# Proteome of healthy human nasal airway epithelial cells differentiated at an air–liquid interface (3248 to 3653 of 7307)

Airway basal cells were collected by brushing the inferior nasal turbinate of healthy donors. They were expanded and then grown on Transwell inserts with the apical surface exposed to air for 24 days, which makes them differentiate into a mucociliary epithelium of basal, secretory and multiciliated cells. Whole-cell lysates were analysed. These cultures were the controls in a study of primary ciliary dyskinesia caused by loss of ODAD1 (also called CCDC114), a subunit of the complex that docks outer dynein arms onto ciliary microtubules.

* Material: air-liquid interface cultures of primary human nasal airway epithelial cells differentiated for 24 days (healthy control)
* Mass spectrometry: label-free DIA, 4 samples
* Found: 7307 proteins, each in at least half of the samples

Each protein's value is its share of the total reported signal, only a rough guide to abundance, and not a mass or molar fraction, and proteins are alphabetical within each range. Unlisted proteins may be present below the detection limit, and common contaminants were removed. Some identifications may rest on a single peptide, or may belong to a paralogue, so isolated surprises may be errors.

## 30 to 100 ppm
AAAS (Aladin) [Q9NRG9]; AAK1 (AP2-associated protein kinase 1) [Q2M2I8]; AAR2 (Protein AAR2 homolog) [Q9Y312]; AASS (Alpha-aminoadipic semialdehyde synthase, mitochondrial) [Q9UDR5]; ABCB8 (Mitochondrial potassium channel ATP-binding subunit) [Q9NUT2]; ABCF3 (ATP-binding cassette sub-family F member 3) [Q9NUQ8]; ABHD5 (1-acylglycerol-3-phosphate O-acyltransferase ABHD5) [Q8WTS1]; ACAD10 (Acyl-CoA dehydrogenase family member 10) [Q6JQN1]; ACAD11 (Acyl-CoA dehydrogenase family member 11) [Q709F0]; ACOX3 (Peroxisomal acyl-coenzyme A oxidase 3) [O15254]; ADAM15 (Disintegrin and metalloproteinase domain-containing protein 15) [Q13444]; AGO1 (Protein argonaute-1) [Q9UL18]; ALG13 (UDP-N-acetylglucosamine transferase subunit ALG13) [Q9NP73]; ANKRD17 (Ankyrin repeat domain-containing protein 17) [O75179]; ANO10 (Anoctamin-10) [Q9NW15]; AP1G2 (AP-1 complex subunit gamma-like 2) [O75843]; AP3D1 (AP-3 complex subunit delta-1) [O14617]; ARFGEF3 (Brefeldin A-inhibited guanine nucleotide-exchange protein 3) [Q5TH69].
ARFIP2 (Arfaptin-2) [P53365]; ARHGEF1 (Rho guanine nucleotide exchange factor 1) [Q92888]; ARHGEF10L (Rho guanine nucleotide exchange factor 10-like protein) [Q9HCE6]; ARHGEF5 (Rho guanine nucleotide exchange factor 5) [Q12774]; ARID1B (AT-rich interactive domain-containing protein 1B) [Q8NFD5]; ARL6IP4 (ADP-ribosylation factor-like protein 6-interacting protein 4) [Q66PJ3]; ARMCX3 (Armadillo repeat-containing X-linked protein 3) [Q9UH62]; ARRB2 (Beta-arrestin-2) [P32121]; ASMTL (Probable bifunctional dTTP/UTP pyrophosphatase/methyltransferase protein) [O95671]; ATOX1 (Copper transport protein ATOX1) [O00244]; ATP2C1 (Calcium-transporting ATPase type 2C member 1) [P98194]; ATP6V1G1 (V-type proton ATPase subunit G 1) [O75348]; ATP8B1 (Phospholipid-transporting ATPase IC) [O43520]; B4GALT4 (Beta-1,4-galactosyltransferase 4) [O60513]; BAK1 (Bcl-2 homologous antagonist/killer) [Q16611]; BBS2 (BBSome complex member BBS2) [Q9BXC9]; BCAR1 (Breast cancer anti-estrogen resistance protein 1) [P56945]; BCO2 (Carotenoid-cleaving dioxygenase, mitochondrial) [Q9BYV7].
BCR (Breakpoint cluster region protein) [P11274]; BNIP3L (BCL2/adenovirus E1B 19 kDa protein-interacting protein 3-like) [O60238]; BRCC3 (Lys-63-specific deubiquitinase BRCC36) [P46736]; BRF1 (Transcription factor IIIB 90 kDa subunit) [Q92994]; BRI3BP (BRI3-binding protein) [Q8WY22]; BSCL2 (Seipin) [Q96G97]; BUD31 (Protein BUD31 homolog) [P41223]; C11orf54 (Ester hydrolase C11orf54) [Q9H0W9]; C5orf24 (UPF0461 protein C5orf24) [Q7Z6I8]; CAP2 (Adenylyl cyclase-associated protein 2) [P40123]; CASZ1 (Zinc finger protein castor homolog 1) [Q86V15]; CBR3 (Carbonyl reductase [NADPH] 3) [O75828]; CCDC17 (Coiled-coil domain-containing protein 17) [Q96LX7]; CCDC74A (Coiled-coil domain-containing protein 74A) [Q96AQ1]; CDC26 (Anaphase-promoting complex subunit CDC26) [Q8NHZ8]; CDKN2AIP (CDKN2A-interacting protein) [Q9NXV6]; CDS1 (Phosphatidate cytidylyltransferase 1) [Q92903]; CERT1 (Ceramide transfer protein) [Q9Y5P4].
CFAP90 (Cilia- and flagella-associated protein 90) [A4QMS7]; CHD9NB (CHD9 neighbor protein) [A0A1B0GV96]; CHMP4A (Charged multivesicular body protein 4a) [Q9BY43]; CIAO2A (Cytosolic iron-sulfur assembly component 2A) [Q9H5X1]; CISD2 (CDGSH iron-sulfur domain-containing protein 2) [Q8N5K1]; CLCC1 (Chloride channel CLIC-like protein 1) [Q96S66]; CLCN7 (H(+)/Cl(-) exchange transporter 7) [P51798]; CLDN7 (Claudin-7) [O95471]; CLN5 (Bis(monoacylglycero)phosphate synthase CLN5) [O75503]; CLU (Clusterin) [P10909]; CNNM3 (Metal transporter CNNM3) [Q8NE01]; CNOT10 (CCR4-NOT transcription complex subunit 10) [Q9H9A5]; CNOT2 (CCR4-NOT transcription complex subunit 2) [Q9NZN8]; COG1 (Conserved oligomeric Golgi complex subunit 1) [Q8WTW3]; COG6 (Conserved oligomeric Golgi complex subunit 6) [Q9Y2V7]; COTL1 (Coactosin-like protein) [Q14019]; CST3 (Cystatin-C) [P01034]; CSTF2T (Cleavage stimulation factor subunit 2 tau variant) [Q9H0L4].
CUEDC1 (CUE domain-containing protein 1) [Q9NWM3]; CUL2 (Cullin-2) [Q13617]; CUTC (Copper homeostasis protein cutC homolog) [Q9NTM9]; CUX1 (Homeobox protein cut-like 1) [P39880]; CXCL1 (Growth-regulated alpha protein) [P09341]; CYBRD1 (Plasma membrane ascorbate-dependent reductase CYBRD1) [Q53TN4]; CYP2A6 (Cytochrome P450 2A6) [P11509]; DCAF1 (DDB1- and CUL4-associated factor 1) [Q9Y4B6]; DCAF7 (DDB1- and CUL4-associated factor 7) [P61962]; DDA1 (DET1- and DDB1-associated protein 1) [Q9BW61]; DECR2 (Peroxisomal 2,4-dienoyl-CoA reductase [(3E)-enoyl-CoA-producing]) [Q9NUI1]; DEGS2 (Sphingolipid delta(4)-desaturase/C4-monooxygenase DES2) [Q6QHC5]; DHODH (Dihydroorotate dehydrogenase (quinone), mitochondrial) [Q02127]; DHRS1 (Dehydrogenase/reductase SDR family member 1) [Q96LJ7]; DHX38 (Pre-mRNA-splicing factor ATP-dependent RNA helicase PRP16) [Q92620]; DIDO1 (Death-inducer obliterator 1) [Q9BTC0]; DIP2A (Disco-interacting protein 2 homolog A) [Q14689]; DLG3 (Disks large homolog 3) [Q92796].
DMTN (Dematin) [Q08495]; DNAAF11 (Dynein axonemal assembly factor 11) [Q86X45]; DNAJB2 (DnaJ homolog subfamily B member 2) [P25686]; DNAL4 (Dynein axonemal light chain 4) [O96015]; DOCK1 (Dedicator of cytokinesis protein 1) [Q14185]; DPM3 (Dolichol-phosphate mannosyltransferase subunit 3) [Q9P2X0]; DRAP1 (Dr1-associated corepressor) [Q14919]; DRC1 (Dynein regulatory complex protein 1) [Q96MC2]; DTX2 (Probable E3 ubiquitin-protein ligase DTX2) [Q86UW9]; DUSP3 (Dual specificity protein phosphatase 3) [P51452]; DYNC2I2 (Cytoplasmic dynein 2 intermediate chain 2) [Q96EX3]; DYNLRB2 (Dynein light chain roadblock-type 2) [Q8TF09]; DYNLT1 (Dynein light chain Tctex-type 1) [P63172]; DYNLT2B (Dynein light chain Tctex-type protein 2B) [Q8WW35]; EBNA1BP2 (Probable rRNA-processing protein EBP2) [Q99848]; EFCAB7 (EF-hand calcium-binding domain-containing protein 7) [A8K855]; ELF3 (ETS-related transcription factor Elf-3) [P78545]; ELP3 (Elongator complex protein 3) [Q9H9T3].
EMC7 (Endoplasmic reticulum membrane protein complex subunit 7) [Q9NPA0]; ENPP4 (Bis(5'-adenosyl)-triphosphatase ENPP4) [Q9Y6X5]; ENY2 (Transcription and mRNA export factor ENY2) [Q9NPA8]; EPS15 (Epidermal growth factor receptor substrate 15) [P42566]; EPS8 (Epidermal growth factor receptor kinase substrate 8) [Q12929]; ERAP2 (Endoplasmic reticulum aminopeptidase 2) [Q6P179]; ERICH5 (Glutamate-rich protein 5) [Q6P6B1]; ERN2 (Serine/threonine-protein kinase/endoribonuclease IRE2) [Q76MJ5]; EXOC3 (Exocyst complex component 3) [O60645]; EXOSC10 (Exosome complex component 10) [Q01780]; EXOSC8 (Exosome complex component RRP43) [Q96B26]; FAM107B (Protein FAM107B) [Q9H098]; FAM168A (Protein FAM168A) [Q92567]; FAM8A1 (Protein FAM8A1) [Q9UBU6]; FGD4 (FYVE, RhoGEF and PH domain-containing protein 4) [Q96M96]; FMR1 (Fragile X messenger ribonucleoprotein 1) [Q06787]; FNTB (Protein farnesyltransferase subunit beta) [P49356]; FTSJ3 (pre-rRNA 2'-O-ribose RNA methyltransferase FTSJ3) [Q8IY81].
GADD45GIP1 (Large ribosomal subunit protein mL64) [Q8TAE8]; GALNT4 (Polypeptide N-acetylgalactosaminyltransferase 4) [Q8N4A0]; GAN (Gigaxonin) [Q9H2C0]; GATB (Glutamyl-tRNA(Gln) amidotransferase subunit B, mitochondrial) [O75879]; GCC2 (GRIP and coiled-coil domain-containing protein 2) [Q8IWJ2]; GFER (FAD-linked sulfhydryl oxidase ALR) [P55789]; GGA1 (ADP-ribosylation factor-binding protein GGA1) [Q9UJY5]; GGCX (Vitamin K-dependent gamma-carboxylase) [P38435]; GHDC (GH3 domain-containing protein) [Q8N2G8]; GLYR1 (Cytokine-like nuclear factor N-PAC) [Q49A26]; GNPDA2 (Glucosamine-6-phosphate deaminase 2) [Q8TDQ7]; GOLGA5 (Golgin subfamily A member 5) [Q8TBA6]; GOSR1 (Golgi SNAP receptor complex member 1) [O95249]; GRHL2 (Grainyhead-like protein 2 homolog) [Q6ISB3]; GTF3C5 (General transcription factor 3C polypeptide 5) [Q9Y5Q8]; HDAC6 (Protein deacetylase HDAC6) [Q9UBN7]; HDDC3 (Guanosine-3',5'-bis(diphosphate) 3'-pyrophosphohydrolase MESH1) [Q8N4P3]; HOMER3 (Homer protein homolog 3) [Q9NSC5].
HPRT1 (Hypoxanthine-guanine phosphoribosyltransferase) [P00492]; HSD17B11 (Estradiol 17-beta-dehydrogenase 11) [Q8NBQ5]; HSD17B7 (3-keto-steroid reductase/17-beta-hydroxysteroid dehydrogenase 7) [P56937]; HTATSF1 (17S U2 SnRNP complex component HTATSF1) [O43719]; HTT (Huntingtin) [P42858]; IAH1 (Isoamyl acetate-hydrolyzing esterase 1 homolog) [Q2TAA2]; IDI1 (Isopentenyl-diphosphate Delta-isomerase 1) [Q13907]; IER3IP1 (Immediate early response 3-interacting protein 1) [Q9Y5U9]; IFITM3 (Interferon-induced transmembrane protein 3) [Q01628]; IFT122 (Intraflagellar transport protein 122 homolog) [Q9HBG6]; IGFBP7 (Insulin-like growth factor-binding protein 7) [Q16270]; IK (Protein Red) [Q13123]; ILK (Scaffold protein ILK) [Q13418]; INTS13 (Integrator complex subunit 13) [Q9NVM9]; IPO9 (Importin-9) [Q96P70]; IQSEC2 (IQ motif and SEC7 domain-containing protein 2) [Q5JU85]; IWS1 (Protein IWS1 homolog) [Q96ST2]; KATNB1 (Katanin p80 WD40 repeat-containing subunit B1) [Q9BVA0].
KDM3B (Lysine-specific demethylase 3B) [Q7LBC6]; KEAP1 (Kelch-like ECH-associated protein 1) [Q14145]; KIF1B (Kinesin-like protein KIF1B) [O60333]; LACTB (Serine beta-lactamase-like protein LACTB, mitochondrial) [P83111]; LAMC1 (Laminin subunit gamma-1) [P11047]; LCA5 (Lebercilin) [Q86VQ0]; LCLAT1 (Lysocardiolipin acyltransferase 1) [Q6UWP7]; LEMD3 (Inner nuclear membrane protein Man1) [Q9Y2U8]; LETM2 (LETM1 domain-containing protein LETM2, mitochondrial) [Q2VYF4]; LIG3 (DNA ligase 3) [P49916]; LIPA (Lysosomal acid lipase/cholesteryl ester hydrolase) [P38571]; LPCAT4 (Lysophospholipid acyltransferase LPCAT4) [Q643R3]; LRCH4 (Leucine-rich repeat and calponin homology domain-containing protein 4) [O75427]; LSG1 (Large subunit GTPase 1 homolog) [Q9H089]; LSP1 (Lymphocyte-specific protein 1) [P33241]; LUC7L3 (Luc7-like protein 3) [O95232]; MAN2B2 (Epididymis-specific alpha-mannosidase) [Q9Y2E5]; MANBAL (Protein MANBAL) [Q9NQG1].
MAP3K6 (Mitogen-activated protein kinase kinase kinase 6) [O95382]; MAPK9 (Mitogen-activated protein kinase 9) [P45984]; MAPKAPK2 (MAP kinase-activated protein kinase 2) [P49137]; MAST4 (Microtubule-associated serine/threonine-protein kinase 4) [O15021]; MAX (Protein max) [P61244]; MED12 (Mediator of RNA polymerase II transcription subunit 12) [Q93074]; MED17 (Mediator of RNA polymerase II transcription subunit 17) [Q9NVC6]; MEIS1 (Homeobox protein Meis1) [O00470]; MIA3 (Transport and Golgi organization protein 1 homolog) [Q5JRA6]; MMGT1 (ER membrane protein complex subunit 5) [Q8N4V1]; MMP24OS (Protein MMP24OS) [A0A0U1RRL7]; MMS19 (MMS19 nucleotide excision repair protein homolog) [Q96T76]; MOCS3 (Adenylyltransferase and sulfurtransferase MOCS3) [O95396]; MPI (Mannose-6-phosphate isomerase) [P34949]; MRM3 (rRNA methyltransferase 3, mitochondrial) [Q9HC36]; MRPL10 (Large ribosomal subunit protein uL10m) [Q7Z7H8]; MRPL19 (Large ribosomal subunit protein bL19m) [P49406]; MRPL48 (Large ribosomal subunit protein mL48) [Q96GC5].
MRPL51 (Large ribosomal subunit protein mL51) [Q4U2R6]; MRPL55 (Large ribosomal subunit protein mL55) [Q7Z7F7]; MRPS15 (Small ribosomal subunit protein uS15m) [P82914]; MTA1 (Metastasis-associated protein MTA1) [Q13330]; MTA3 (Metastasis-associated protein MTA3) [Q9BTC8]; MTHFD1L (Monofunctional C1-tetrahydrofolate synthase, mitochondrial) [Q6UB35]; MTM1 (Myotubularin) [Q13496]; MTMR1 (Phosphatidylinositol-3-phosphate phosphatase MTMR1) [Q13613]; MTSS2 (Protein MTSS 2) [Q765P7]; MTX3 (Metaxin-3) [Q5HYI7]; MUC15 (Mucin-15) [Q8N387]; MYCBP2 (E3 ubiquitin-protein ligase MYCBP2) [O75592]; MYEF2 (Myelin expression factor 2) [Q9P2K5]; MYORG (Myogenesis-regulating glycosidase) [Q6NSJ0]; NAPG (Gamma-soluble NSF attachment protein) [Q99747]; NARS2 (Asparaginyl-tRNA synthetase) [Q96I59]; NBN (Nibrin) [O60934]; NCBP2 (Nuclear cap-binding protein subunit 2) [P52298].
NCBP3 (Nuclear cap-binding protein subunit 3) [Q53F19]; NCK2 (Cytoplasmic protein NCK2) [O43639]; NDUFA3 (NADH dehydrogenase [ubiquinone] 1 alpha subcomplex subunit 3) [O95167]; NDUFAF3 (NADH dehydrogenase [ubiquinone] 1 alpha subcomplex assembly factor 3) [Q9BU61]; NDUFB7 (NADH dehydrogenase [ubiquinone] 1 beta subcomplex subunit 7) [P17568]; NECTIN2 (Nectin-2) [Q92692]; NEK1 (Serine/threonine-protein kinase Nek1) [Q96PY6]; NELFB (Negative elongation factor B) [Q8WX92]; NELFE (Negative elongation factor E) [P18615]; NEMF (Ribosome quality control complex subunit NEMF) [O60524]; NFIA (Nuclear factor 1 A-type) [Q12857]; NFKB2 (Nuclear factor NF-kappa-B p100 subunit) [Q00653]; NFYB (Nuclear transcription factor Y subunit beta) [P25208]; NIPBL (Nipped-B-like protein) [Q6KC79]; NKIRAS2 (NF-kappa-B inhibitor-interacting Ras-like protein 2) [Q9NYR9]; NOP2 (28S rRNA (cytosine(4447)-C(5))-methyltransferase) [P46087]; NTPCR (Cancer-related nucleoside-triphosphatase) [Q9BSD7]; NUDCD1 (NudC domain-containing protein 1) [Q96RS6].
NUDT18 (8-oxo-dGDP phosphatase NUDT18) [Q6ZVK8]; NUP62 (Nuclear pore glycoprotein p62) [P37198]; OCLN (Occludin) [Q16625]; ODAD1 (Outer dynein arm-docking complex subunit 1) [Q96M63]; ODR4 (Protein odr-4 homolog) [Q5SWX8]; OGA (Protein O-GlcNAcase) [O60502]; OGFR (Opioid growth factor receptor) [Q9NZT2]; OMA1 (Metalloendopeptidase OMA1, mitochondrial) [Q96E52]; OPTN (Optineurin) [Q96CV9]; OSTF1 (Osteoclast-stimulating factor 1) [Q92882]; OXSR1 (Serine/threonine-protein kinase OSR1) [O95747]; PAFAH2 (Platelet-activating factor acetylhydrolase 2, cytoplasmic) [Q99487]; PANK4 (4'-phosphopantetheine phosphatase) [Q9NVE7]; PAPSS2 (Bifunctional 3'-phosphoadenosine 5'-phosphosulfate synthase 2) [O95340]; PARP14 (Protein mono-ADP-ribosyltransferase PARP14) [Q460N5]; PARS2 (Probable proline--tRNA ligase, mitochondrial) [Q7L3T8]; PATL1 (Protein PAT1 homolog 1) [Q86TB9]; PDPK1 (3-phosphoinositide-dependent protein kinase 1) [O15530].
PEDS1 (Plasmanylethanolamine desaturase 1) [A5PLL7]; PEX6 (Peroxisomal ATPase PEX6) [Q13608]; PHKB (Phosphorylase b kinase regulatory subunit beta) [Q93100]; PI4K2A (Phosphatidylinositol 4-kinase type 2-alpha) [Q9BTU6]; PIGK (GPI-anchor transamidase) [Q92643]; PIGS (GPI-anchor transamidase component PIGS) [Q96S52]; PIGT (GPI-anchor transamidase component PIGT) [Q969N2]; PIH1D1 (PIH1 domain-containing protein 1) [Q9NWS0]; PIH1D2 (PIH1 domain-containing protein 2) [Q8WWB5]; PLEKHA6 (Pleckstrin homology domain-containing family A member 6) [Q9Y2H5]; PLXNB1 (Plexin-B1) [O43157]; PMVK (Phosphomevalonate kinase) [Q15126]; PNPLA8 (Calcium-independent phospholipase A2-gamma) [Q9NP80]; POFUT2 (GDP-fucose protein O-fucosyltransferase 2) [Q9Y2G5]; POLR2F (DNA-directed RNA polymerases I, II, and III subunit RPABC2) [P61218]; PPHLN1 (Periphilin-1) [Q8NEY8]; PPIL4 (Peptidyl-prolyl cis-trans isomerase-like 4) [Q8WUA2]; PPIP5K2 (Inositol hexakisphosphate and diphosphoinositol-pentakisphosphate kinase 2) [O43314].
PPP1R14B (Protein phosphatase 1 regulatory subunit 14B) [Q96C90]; PPP2R2D (Serine/threonine-protein phosphatase 2A 55 kDa regulatory subunit B delta isoform) [Q66LE6]; PPP4R3A (Serine/threonine-protein phosphatase 4 regulatory subunit 3A) [Q6IN85]; PPP6R1 (Serine/threonine-protein phosphatase 6 regulatory subunit 1) [Q9UPN7]; PPT1 (Palmitoyl-protein thioesterase 1) [P50897]; PPWD1 (Peptidylprolyl isomerase domain and WD repeat-containing protein 1) [Q96BP3]; PRKAG1 (5'-AMP-activated protein kinase subunit gamma-1) [P54619]; PRPF38A (Pre-mRNA-splicing factor 38A) [Q8NAV1]; PRUNE1 (Exopolyphosphatase PRUNE1) [Q86TP1]; PRXL2B (Prostamide/prostaglandin F synthase) [Q8TBF2]; PSME4 (Proteasome activator complex subunit 4) [Q14997]; PTER (N-acetyltaurine hydrolase) [Q96BW5]; PTPN13 (Tyrosine-protein phosphatase non-receptor type 13) [Q12923]; PTRH2 (Peptidyl-tRNA hydrolase 2, mitochondrial) [Q9Y3E5]; PUS1 (Pseudouridylate synthase 1 homolog) [Q9Y606]; RAB2B (Ras-related protein Rab-2B) [Q8WUD1]; RAB8A (Ras-related protein Rab-8A) [P61006]; RABL3 (Rab-like protein 3) [Q5HYI8].
RAPH1 (Ras-associated and pleckstrin homology domains-containing protein 1) [Q70E73]; RASA1 (Ras GTPase-activating protein 1) [P20936]; RBM17 (Splicing factor 45) [Q96I25]; RBM22 (Pre-mRNA-splicing factor RBM22) [Q9NW64]; RBM27 (RNA-binding protein 27) [Q9P2N5]; RBM5 (RNA-binding protein 5) [P52756]; RBMS1 (RNA-binding motif, single-stranded-interacting protein 1) [P29558]; REEP3 (Receptor expression-enhancing protein 3) [Q6NUK4]; RELCH (RAB11-binding protein RELCH) [Q9P260]; RHOT1 (Mitochondrial Rho GTPase 1) [Q8IXI2]; RIBC1 (RIB43A-like with coiled-coils protein 1) [Q8N443]; RIOX1 (Ribosomal oxygenase 1) [Q9H6W3]; RNASEL (2-5A-dependent ribonuclease) [Q05823]; ROMO1 (Reactive oxygen species modulator 1) [P60602]; RPGR (X-linked retinitis pigmentosa GTPase regulator) [Q92834]; RPS6KA5 (Ribosomal protein S6 kinase alpha-5) [O75582]; RRS1 (Ribosome biogenesis regulatory protein homolog) [Q15050]; RSRC2 (Arginine/serine-rich coiled-coil protein 2) [Q7L4I2].
RUNX1 (Runt-related transcription factor 1) [Q01196]; SAMD9 (Sterile alpha motif domain-containing protein 9) [Q5K651]; SASH1 (SAM and SH3 domain-containing protein 1) [O94885]; SCYL2 (SCY1-like protein 2) [Q6P3W7]; SDF4 (45 kDa calcium-binding protein) [Q9BRK5]; SDR39U1 (Epimerase family protein SDR39U1) [Q9NRG7]; SDSL (Serine dehydratase-like) [Q96GA7]; SELENOO (Protein adenylyltransferase SelO, mitochondrial) [Q9BVL4]; SELENOT (Thioredoxin reductase-like selenoprotein T) [P62341]; SERPINB7 (Serpin B7) [O75635]; SH2D4A (SH2 domain-containing protein 4A) [Q9H788]; SHMT1 (Serine hydroxymethyltransferase, cytosolic) [P34896]; SHTN1 (Shootin-1) [A0MZ66]; SLC25A40 (Mitochondrial glutathione transporter SLC25A40) [Q8TBP6]; SLC34A2 (Sodium-dependent phosphate transport protein 2B) [O95436]; SLC66A2 (Solute carrier family 66 member 2) [Q8N2U9]; SLC6A6 (Sodium- and chloride-dependent taurine transporter) [P31641]; SMAP1 (Stromal membrane-associated protein 1) [Q8IYB5].
SMARCA2 (SWI/SNF-related matrix-associated actin-dependent regulator of chromatin subfamily A member 2) [P51531]; SMIM20 (Small integral membrane protein 20) [Q8N5G0]; SNF8 (Vacuolar-sorting protein SNF8) [Q96H20]; SNRPF (Small nuclear ribonucleoprotein F) [P62306]; SNX17 (Sorting nexin-17) [Q15036]; SNX4 (Sorting nexin-4) [O95219]; SORBS3 (Vinexin) [O60504]; SOX2 (Transcription factor SOX-2) [P48431]; SPAG7 (Sperm-associated antigen 7) [O75391]; SPATA20 (Spermatogenesis-associated protein 20) [Q8TB22]; SPG11 (Spatacsin) [Q96JI7]; SPG21 (Maspardin) [Q9NZD8]; SPRYD4 (SPRY domain-containing protein 4) [Q8WW59]; SPTY2D1 (Protein SPT2 homolog) [Q68D10]; SRPK2 (SRSF protein kinase 2) [P78362]; STAT5B (Signal transducer and activator of transcription 5B) [P51692]; STK33 (Serine/threonine-protein kinase 33) [Q9BYT3]; STK38 (Serine/threonine-protein kinase 38) [Q15208].
STX3 (Syntaxin-3) [Q13277]; STX5 (Syntaxin-5) [Q13190]; SUPT6H (Transcription elongation factor SPT6) [Q7KZ85]; SYK (Tyrosine-protein kinase SYK) [P43405]; TACO1 (Translational activator of cytochrome c oxidase 1) [Q9BSH4]; TATDN1 (Deoxyribonuclease TATDN1) [Q6P1N9]; TBC1D15 (TBC1 domain family member 15) [Q8TC07]; TBC1D22A (TBC1 domain family member 22A) [Q8WUA7]; TBC1D5 (TBC1 domain family member 5) [Q92609]; TBC1D9B (TBC1 domain family member 9B) [Q66K14]; TBRG4 (FAST kinase domain-containing protein 4) [Q969Z0]; THTPA (Thiamine-triphosphatase) [Q9BU02]; THUMPD1 (THUMP domain-containing protein 1) [Q9NXG2]; TINAGL1 (Tubulointerstitial nephritis antigen-like) [Q9GZM7]; TIPRL (TIP41-like protein) [O75663]; TM9SF1 (Transmembrane 9 superfamily member 1) [O15321]; TMBIM1 (Protein lifeguard 3) [Q969X1]; TMEM238 (Transmembrane protein 238) [C9JI98].
TMEM40 (Transmembrane protein 40) [Q8WWA1]; TMEM68 (DGAT1/2-independent enzyme synthesizing storage lipids) [Q96MH6]; TMPPE (Transmembrane protein with metallophosphoesterase domain) [Q6ZT21]; TRAF3IP1 (TRAF3-interacting protein 1) [Q8TDR0]; TRAPPC8 (Trafficking protein particle complex subunit 8) [Q9Y2L5]; TRAPPC9 (Trafficking protein particle complex subunit 9) [Q96Q05]; TREX1 (Three-prime repair exonuclease 1) [Q9NSU2]; TRIM21 (E3 ubiquitin-protein ligase TRIM21) [P19474]; TRMT112 (Multifunctional methyltransferase subunit TRM112-like protein) [Q9UI30]; TRRAP (Transformation/transcription domain-associated protein) [Q9Y4A5]; TSNAX (Translin-associated protein X) [Q99598]; TSPAN13 (Tetraspanin-13) [O95857]; TSR2 (Pre-rRNA-processing protein TSR2 homolog) [Q969E8]; TTC21B (Tetratricopeptide repeat protein 21B) [Q7Z4L5]; TUBGCP2 (Gamma-tubulin complex component 2) [Q9BSJ2]; UACA (Uveal autoantigen with coiled-coil domains and ankyrin repeats) [Q9BZF9]; UBAP2 (Ubiquitin-associated protein 2) [Q5T6F2]; UBE2D2 (Ubiquitin-conjugating enzyme E2 D2) [P62837].
UBE2R2 (Ubiquitin-conjugating enzyme E2 R2) [Q712K3]; UBTD1 (Ubiquitin domain-containing protein 1) [Q9HAC8]; UBXN7 (UBX domain-containing protein 7) [O94888]; UNC13B (Protein unc-13 homolog B) [O14795]; UQCRH (Cytochrome b-c1 complex subunit 6, mitochondrial) [P07919]; URI1 (Unconventional prefoldin RPB5 interactor 1) [O94763]; VAC14 (Protein VAC14 homolog) [Q08AM6]; VCPIP1 (Deubiquitinating protein VCPIP1) [Q96JH7]; VPS37B (Vacuolar protein sorting-associated protein 37B) [Q9H9H4]; VPS51 (Vacuolar protein sorting-associated protein 51 homolog) [Q9UID3]; VSNL1 (Visinin-like protein 1) [P62760]; WASHC2A (WASH complex subunit 2A) [Q641Q2]; WASHC5 (WASH complex subunit 5) [Q12768]; WDR37 (WD repeat-containing protein 37) [Q9Y2I8]; WDR70 (WD repeat-containing protein 70) [Q9NW82]; WIPI2 (WD repeat domain phosphoinositide-interacting protein 2) [Q9Y4P8]; XDH (Xanthine dehydrogenase/oxidase) [P47989]; XPO5 (Exportin-5) [Q9HAV4].
XRN1 (5'-3' exoribonuclease 1) [Q8IZH2]; YME1L1 (ATP-dependent zinc metalloprotease YME1L1) [Q96TA2]; YTHDF2 (YTH domain-containing family protein 2) [Q9Y5A9]; ZC3H11A (Zinc finger CCCH domain-containing protein 11A) [O75152]; ZC3H4 (Zinc finger CCCH domain-containing protein 4) [Q9UPT8]; ZNF622 (Cytoplasmic 60S subunit biogenesis factor ZNF622) [Q969S3]; ZNF687 (Zinc finger protein 687) [Q8N1G0]; ZNF787 (Zinc finger protein 787) [Q6DD87]; ZNHIT2 (Zinc finger HIT domain-containing protein 2) [Q9UHR6]; ZNRF2 (E3 ubiquitin-protein ligase ZNRF2) [Q8NHG8].